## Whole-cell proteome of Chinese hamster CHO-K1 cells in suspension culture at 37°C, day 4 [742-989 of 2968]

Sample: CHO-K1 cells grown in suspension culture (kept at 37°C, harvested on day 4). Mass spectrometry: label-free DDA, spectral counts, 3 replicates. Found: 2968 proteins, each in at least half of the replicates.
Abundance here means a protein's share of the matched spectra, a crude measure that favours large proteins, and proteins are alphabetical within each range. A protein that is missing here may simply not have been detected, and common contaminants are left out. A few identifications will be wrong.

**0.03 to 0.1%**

| Gene | Accession | Protein name |
| --- | --- | --- |
| Acot7 | G3IJV7 | Cytosolic acyl coenzyme A thioester hydrolase |
| Acsf2 | G3HBE7 | Acyl-CoA synthetase family member 2, mitochondrial |
| Alcam | G3HRF8 | CD166 antigen |
| Apeh | G3H8F2 | Acylamino-acid-releasing enzyme |
| Cacybp | G3GZL7 | Calcyclin-binding protein |
| Camk1 | G3GX92 | calcium/calmodulin-dependent protein kinase |
| CASP 3 | C4PFX6 | Caspase 3 |
| Ccs | G3I4K4 | Copper chaperone for superoxide dismutase |
| Cebpz | G3HX93 | CCAAT/enhancer-binding protein zeta |
| Clu | G3HNJ3 | Clusterin |
| Cnbp | G3HID6 | CCHC-type zinc finger nucleic acid binding protein |
| Cul1 | G3GXG0 | Cullin-1 |
| Dnajc8 | G3H1Z4 | DnaJ-like subfamily C member 8 |
| Dpp7 | G3IN86 | Dipeptidyl peptidase 2 |
| Eif2b4 | G3GXT8 | Translation initiation factor eIF2B subunit delta |
| Eif4a2 | G3HYG2 | Eukaryotic initiation factor 4A-II |
| Eloc | G3H9C9 | Transcription elongation factor B polypeptide 1 |
| Elp3 | G3I6L2 | Elongator complex protein 3 |
| Fabp4 | G3I4E8 | Fatty acid-binding protein, adipocyte |
| Ftsj3 | G3HCU9 | pre-rRNA processing protein FTSJ3 |
| H671_1g2647 | G3H4D3 | 6-phosphogluconolactonase |
| H671_2g6290 | G3HU24 | Aflatoxin B1 aldehyde reductase member 2 |
| Hp1bp3 | G3I486 | Heterochromatin protein 1-binding protein 3 |
| Hsd17b12 | G3HWX8 | Estradiol 17-beta-dehydrogenase 12 |
| I79_000180 | G3GRM7 | Myosin-Ie |
| I79_000212 | G3GRR8 | 60S ribosomal protein L13 |
| I79_000224 | G3GRT0 | Adenine phosphoribosyltransferase |
| I79_000267 | G3GRX2 | Ubiquitin carboxyl-terminal hydrolase 10 |
| I79_000655 | G3GSN8 | Integrin beta |
| I79_000667 | G3GSP9 | Protein disulfide-isomerase A5 |
| I79_001087 | G3GTU8 | Notchless protein-like 1 |
| I79_001320 | G3GUG1 | Nuclear pore complex protein Nup153 |
| I79_001428 | G3GUQ6 | Prohibitin-2 |
| I79_001612 | G3GV81 | Glycerol-3-phosphate dehydrogenase |
| I79_001650 | G3GVB5 | Ras-related C3 botulinum toxin substrate 1 |
| I79_001795 | G3GVP7 | ADP-sugar pyrophosphatase |
| I79_001859 | G3GVV6 | Ras and Rab interactor 2 |
| I79_002005 | G3GW85 | WD repeat-containing protein 43 |
| I79_002177 | G3GWP7 | Calcium/calmodulin-dependent protein kinase type II gamma chain |
| I79_002308 | G3GX21 | Nuclear pore complex protein Nup133 |
| I79_002702 | G3GY47 | 60S ribosomal protein L26 |
| I79_002801 | G3GYC6 | Profilin-1 |
| I79_003042 | G3GYZ1 | CD44 antigen |
| I79_003068 | G3GZ17 | 60S ribosomal protein L7 |
| I79_003456 | G3H008 | Anaphase-promoting complex subunit 1 |
| I79_003856 | G3H133 | Translin |
| I79_004244 | G3H277 | Tyrosine-protein phosphatase non-receptor type 11 |
| I79_004464 | G3H2P6 | Cytoplasmic dynein 1 light intermediate chain 1 |
| I79_004556 | G3H2V3 | Acidic leucine-rich nuclear phosphoprotein 32 family member E |
| I79_005285 | G3H4S4 | NADH dehydrogenase [ubiquinone] 1 alpha subcomplex subunit 10, mitochondrial |
| I79_005487 | G3H5A9 | Exosome complex exonuclease RRP44 |
| I79_005635 | G3H5P9 | RNA helicase aquarius |
| I79_005639 | G3H5Q3 | DNA mismatch repair protein |
| I79_005641 | G3H5Q5 | DNA mismatch repair protein |
| I79_005678 | G3H5T7 | Chromobox protein-like 1 |
| I79_005704 | G3H5W0 | Proteasome subunit beta |
| I79_005744 | G3H5Z5 | Cleavage stimulation factor 64 kDa subunit |
| I79_005885 | G3H6D0 | Ribonucleoprotein PTB-binding 1 |
| I79_005983 | G3H6L8 | Centrosomal protein of 170 kDa |
| I79_006282 | G3H7F1 | Nuclear cap-binding protein subunit 1 |
| I79_006289 | G3H7F8 | Acidic leucine-rich nuclear phosphoprotein 32 family member B |
| I79_006477 | G3H7Y1 | Peroxisomal biogenesis factor 19 |
| I79_006528 | G3H832 | Translationally-controlled tumor protein |
| I79_006592 | G3H892 | Aminoacylase-1A |
| I79_006661 | G3H8G1 | Ubiquitin carboxyl-terminal hydrolase 4 |
| I79_007152 | G3H9S2 | tRNA (guanine(26)-N(2))-dimethyltransferase |
| I79_007253 | G3HA14 | Tyrosine-protein kinase BAZ1B |
| I79_007265 | G3HA25 | 14-3-3 protein gamma |
| I79_007934 | G3HBY2 | Hematological and neurological expressed 1-like protein |
| I79_008041 | G3HC01 | Tropomyosin alpha-3 chain |
| I79_008060 | G3HC17 | Interleukin enhancer-binding factor 2 |
| I79_008082 | G3HC77 | Cell division cycle 5-related protein |
| I79_008418 | G3HD44 | Vacuolar protein sorting-associated protein 4B |
| I79_008549 | G3HDE5 | Proteasome activator complex subunit 1 |
| I79_008601 | G3HDL6 | Elongation factor 1-beta |
| I79_009103 | G3HEV6 | Baculoviral IAP repeat-containing protein 6 |
| I79_009486 | G3HFW9 | Sorting nexin |
| I79_009504 | G3HFY6 | Stromal cell-derived factor 2-like protein 1 |
| I79_009930 | G3HH34 | Collagen alpha-1(XII) chain |
| I79_010044 | G3HHE4 | Leucyl-tRNA synthetase, cytoplasmic |
| I79_010092 | G3HHH5 | Voltage-dependent anion-selective channel protein 3 |
| I79_010118 | G3HHL3 | Eukaryotic translation initiation factor 5B |
| I79_010178 | G3HHR9 | Integrin alpha-V |
| I79_010243 | G3HHY2 | Peroxisomal multifunctional enzyme type 2 |
| I79_010513 | G3HIN8 | Leucine zipper protein 1 |
| I79_010658 | G3HJ24 | Prolyl 4-hydroxylase subunit alpha-1 |
| I79_010784 | G3HJE0 | Mitochondrial import inner membrane translocase subunit TIM50 |
| I79_011073 | G3HK56 | Lysosome-associated membrane glycoprotein 1 |
| I79_011353 | G3HKX1 | Enhancer of mRNA-decapping protein 4 |
| I79_011363 | G3HKY0 | High mobility group protein B2 |
| I79_011518 | G3HLD0 | Lactoylglutathione lyase |
| I79_011744 | G3HM00 | 60S ribosomal protein L27 |
| I79_011831 | G3HM82 | Sister chromatid cohesion protein PDS5-like B |
| I79_011990 | G3HMM2 | Peptidyl-prolyl cis-trans isomerase |
| I79_012433 | G3HNT9 | Proteasome subunit beta type-1 |
| I79_012511 | G3HP08 | AP-1 complex subunit beta-1 |
| I79_012577 | G3HP71 | Heterogeneous nuclear ribonucleoprotein H |
| I79_012808 | G3HPT8 | Suprabasin |
| I79_012828 | G3HPV7 | Histone H4 |
| I79_013210 | G3HQV4 | 3-ketoacyl-CoA thiolase B, peroxisomal |
| I79_013434 | G3HRG8 | Endoplasmic reticulum resident protein ERp44 |
| I79_013489 | G3HRP3 | Citrate synthase |
| I79_013631 | G3HS06 | 40S ribosomal protein S10 |
| I79_014218 | G3HTJ2 | Septin-7 |
| I79_014360 | G3HTY0 | Ubiquitin-conjugating enzyme E2 O |
| I79_014744 | G3HUX4 | Ubiquitin carboxyl-terminal hydrolase 14 |
| I79_014791 | G3HV18 | 60S ribosomal protein L12 |
| I79_015294 | G3HWD7 | HEAT repeat-containing protein 1 |
| I79_015303 | G3HWE6 | Ubiquitin carboxyl-terminal hydrolase 47 |
| I79_015397 | G3HWN6 | DNA topoisomerase I |
| I79_015398 | G3HWN7 | Phosphoinositide phospholipase C |
| I79_015831 | G3HXR8 | Phosphatidylinositol-binding clathrin assembly protein |
| I79_015847 | G3HXT3 | Protein kinase C and casein kinase substrate in neurons protein 2 |
| I79_016081 | G3HYF3 | DNA polymerase |
| I79_016134 | G3HYJ9 | Moesin |
| I79_016405 | G3HZA8 | glyceraldehyde-3-phosphate dehydrogenase (phosphorylating) |
| I79_016821 | G3I0D9 | Polymerase delta-interacting protein 3 |
| I79_016847 | G3I0G1 | Transcription factor BTF3 |
| I79_016939 | G3I0Q0 | Non-muscle caldesmon |
| I79_017072 | G3I129 | Ubiquitin |
| I79_017193 | G3I1E0 | Propionyl-CoA carboxylase beta chain, mitochondrial |
| I79_017931 | G3I3C7 | Putative allantoicase |
| I79_018128 | G3I3W0 | Calponin |
| I79_018861 | G3I5V3 | Short/branched chain specific acyl-CoA dehydrogenase, mitochondrial |
| I79_018864 | G3I5V6 | Mitotic checkpoint protein BUB3 |
| I79_018868 | G3I5V9 | Peroxisomal membrane protein PEX14 |
| I79_019082 | G3I6H3 | Splicing factor 1 |
| I79_019105 | G3I6I1 | 26S protease regulatory subunit S10B |
| I79_019246 | G3I6W8 | 40S ribosomal protein S18 |
| I79_019552 | G3I7Q5 | Zinc finger protein ZPR1 |
| I79_019712 | G3I854 | Ubiquitin-associated protein 2 |
| I79_019991 | G3I8V9 | DnaJ-like subfamily A member 1 |
| I79_020004 | G3I8X2 | Long-chain-fatty-acid--CoA ligase 1 |
| I79_020042 | G3I909 | Delta-1-pyrroline-5-carboxylate dehydrogenase, mitochondrial |
| I79_020104 | G3I970 | Porphobilinogen deaminase |
| I79_020820 | G3IB32 | Twinfilin-1 |
| I79_020976 | G3IBF6 | Sister chromatid cohesion protein PDS5-like A |
| I79_021029 | G3IBK4 | 60S ribosomal protein L10 |
| I79_021140 | G3IBV7 | Cytochrome b5 |
| I79_021326 | G3ICD3 | Lactadherin |
| I79_021848 | G3IDR5 | Telomere-associated protein RIF1 |
| I79_021853 | G3IDS0 | Pre-mRNA-processing factor 40-like A |
| I79_021855 | G3IDS2 | F-actin-capping protein subunit alpha |
| I79_022116 | G3IEG9 | Heterogeneous nuclear ribonucleoprotein A3 |
| I79_022353 | G3IF40 | Carbonyl reductase |
| I79_022536 | G3IFL3 | Signal recognition particle 72 kDa protein |
| I79_023056 | G3IGX9 | Sterol-4-alpha-carboxylate 3-dehydrogenase, decarboxylating |
| I79_023237 | G3IHE8 | Leucine-rich repeat-containing protein 47 |
| I79_023514 | G3II52 | Oxysterol-binding protein |
| I79_023761 | G3IIT5 | Nucleosome assembly protein 1-like 4 |
| I79_023949 | G3IJB6 | Protein RCC2 |
| I79_023986 | G3IJF2 | Nuclear fragile X mental retardation-interacting protein 2 |
| I79_024091 | G3IJQ5 | Pre-mRNA-processing-splicing factor 8 |
| I79_024129 | G3IJU2 | Rho GTPase-activating protein 18 |
| I79_024353 | G3IKF2 | Adenylyl-sulfate kinase |
| I79_024438 | G3IKN5 | Glutathione S-transferase omega-1 |
| I79_024656 | G3IL93 | Nucleoporin NUP188-like |
| I79_024743 | G3ILH7 | 26S proteasome non-ATPase regulatory subunit 1 |
| I79_024822 | G3ILQ1 | Thyroid receptor-interacting protein 13 |
| I79_024870 | G3ILU8 | RNA polymerase II-associated protein 3 |
| I79_025821 | G3IPB5 | Pre-mRNA-processing-splicing factor 8 |
| I79_025983 | G3IPR4 | Pre-mRNA-processing-splicing factor 8 |
| Idh3g | G3HSW9 | Isocitrate dehydrogenase |
| ilk | C0SSX9 | Scaffold protein ILK |
| Khdrbs1 | G3H953 | KH domain-containing, RNA-binding, signal transduction-associated protein 1 |
| Lgmn | G3I1H5 | Legumain |
| Lman2 | G3H177 | Lectin, mannose binding 2 |
| LOC100764272 | G3IKE2 | 40S ribosomal protein S15a |
| LOC100770067 | G3HP89 | GTP-binding nuclear protein Ran |
| Magoh | G3GTN1 | Protein mago nashi-like |
| MAP2K1 | Q63980 | Dual specificity mitogen-activated protein kinase kinase 1 |
| Mesd | G3I9P1 | LDLR chaperone MESD |
| Mgst3 | G3HPP3 | Glutathione S-transferase 3, mitochondrial |
| Mpi | G3I837 | Mannose-6-phosphate isomerase |
| Myl6 | G3HRQ4 | Myosin light polypeptide 6 |
| Ndufs1 | G3HDL7 | NADH-ubiquinone oxidoreductase 75 kDa subunit, mitochondrial |
| Niban1 | G3H9S0 | Protein Niban |
| Nt5c2 | G3IGI6 | Cytosolic purine 5'-nucleotidase |
| Nutf2 | G3HKX2 | Nuclear transport factor 2 |
| Ostf1 | G3ICW1 | Osteoclast-stimulating factor 1 |
| Pgm3 | G3GTC9 | Phosphoacetylglucosamine mutase |
| Plin3 | G3HCI0 | Perilipin |
| Ppie | G3HN81 | Peptidyl-prolyl cis-trans isomerase E |
| Ppm1f | G3HFY1 | Protein phosphatase 1F |
| Prkar1a | G3H853 | cAMP-dependent protein kinase type I-alpha regulatory subunit |
| Psmd14 | G3I179 | 26S proteasome non-ATPase regulatory subunit 14 |
| Psmd4 | G3H2Z7 | 26S proteasome non-ATPase regulatory subunit 4 |
| Pycr2 | G3HV63 | Pyrroline-5-carboxylate reductase |
| Qdpr | G3HR10 | Dihydropteridine reductase |
| Rab14 | G3HX83 | Ras-related protein Rab-14 |
| Raly | G3HAN3 | RNA-binding protein Raly |
| Rap1b | G3GY22 | Ras-related protein Rap-1b |
| Rpl15 | G3H1F4 | Ribosomal protein L15 |
| Rpl37a | G3H3Z5 | 60S ribosomal protein L37a |
| Rpp30 | G3H3V1 | Ribonuclease P protein subunit like protein |
| Rps23 | G3HIY3 | 40S ribosomal protein S23 |
| Rps6ka3 | G3H5L5 | Non-specific serine/threonine protein kinase |
| Rrm2 | G3I2K8 | Ribonucleoside-diphosphate reductase subunit M2 |
| Rrp9 | G3H897 | U3 small nucleolar RNA-interacting protein 2 |
| S100a11 | G3HUU6 | Protein S100 |
| Scpep1 | G3H1D5 | Carboxypeptidase |
| Sec13 | G3GX44 | Protein SEC13-like |
| Skic8 | G3H0B9 | WD repeat-containing protein 61 |
| Slc25a20 | G3IB81 | Mitochondrial carnitine/acylcarnitine carrier protein |
| Smarca4 | G3H6A7 | Putative global transcription activator SNF2L4 |
| Snrnp70 | G3HZY5 | U1 small nuclear ribonucleoprotein 70 kDa |
| Snrpd1 | G3HGH4 | Small nuclear ribonucleoprotein Sm D1 |
| SNRPD2 | G3HPF1 | Small nuclear ribonucleoprotein Sm D2 |
| Snx1 | G3H530 | Sorting nexin-1 |
| Swap70 | G3I801 | Switch-associated protein 70 |
| Tardbp | G3I5W2 | TAR DNA-binding protein 43 |
| Tes | G3H9I6 | Testin |
| Tigar | G3GUK0 | Putative fructose-2,6-bisphosphatase TIGAR |
| Tkfc | G3II70 | Bifunctional ATP-dependent dihydroxyacetone kinase/FAD-AMP lyase (Cyclizing) |
| Tns3 | G3HXX3 | Tensin-3 |
| Tsfm | G3HW62 | Elongation factor Ts, mitochondrial |
| Tubg1 | G3HLY0 | Tubulin gamma chain |
| Txlna | G3H949 | Alpha-taxilin |
| Vps26b | G3GTV9 | VPS26 retromer complex component B |
| Vwa8 | G3HGT4 | von Willebrand factor A domain-containing protein 8 |
| Wdr12 | G3GYV4 | Ribosome biogenesis protein WDR12 |
| Wdr5 | G3ID93 | WD repeat-containing protein 5 |
| Xab2 | G3HWW6 | Pre-mRNA-splicing factor SYF1 |

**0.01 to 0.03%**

| Symbol | Accession | Protein |
| --- | --- | --- |
| Banf1 | G3I2F5 | Barrier-to-autointegration factor |
| Dcakd | G3HLM0 | Dephospho-CoA kinase domain-containing protein |
| Farsa | G3HCX7 | Phenylalanyl-tRNA synthetase alpha chain |
| H671_1g3231 | G3I8E0 | Activator of 90 kDa heat shock protein ATPase-like 2 |
| I79_002045 | G3GWC4 | GrpE protein homolog |
| I79_002686 | G3GY31 | Cleavage and polyadenylation specificity factor subunit 6 |
| I79_006673 | G3H8H3 | Nck-associated protein 1 |
| I79_006764 | G3H8Q4 | Acidic leucine-rich nuclear phosphoprotein 32 family member A |
| I79_009208 | G3HF54 | AT-rich interactive domain-containing protein 3A |
| I79_009897 | G3HH02 | Uncharacterized protein C20orf135-like |
| I79_011613 | G3HLM3 | Glycylpeptide N-tetradecanoyltransferase |
| I79_014180 | G3HTF5 | Phosphatidylinositol transfer protein alpha isoform |
| I79_014912 | G3HVC7 | Diphthamide biosynthesis protein 1 |
| I79_017249 | G3I1I8 | Small nuclear ribonucleoprotein-associated protein |
| I79_017834 | G3I334 | Hydroxyacyl-coenzyme A dehydrogenase, mitochondrial |
| I79_018387 | G3I4K5 | RNA-binding protein 14 |
| I79_019024 | G3I6B2 | Methylmalonyl-CoA mutase, mitochondrial |
| I79_020086 | G3I952 | EF-hand domain-containing protein D2 |
| I79_024463 | G3IKR0 | dCTP pyrophosphatase 1 |
| I79_024514 | G3IKW0 | Protein Noxp20 |
| I79_024625 | G3IL63 | Caspase-7 |
| I79_025790 | G3IP86 | Replication protein A 70 kDa DNA-binding subunit |
| Lyar | G3GWE6 | Cell growth-regulating nucleolar protein |
| Pafah1b1 | G3HVB8 | Platelet-activating factor acetylhydrolase IB subunit alpha |
| Znrd2 | G3IGT5 | Protein ZNRD2 |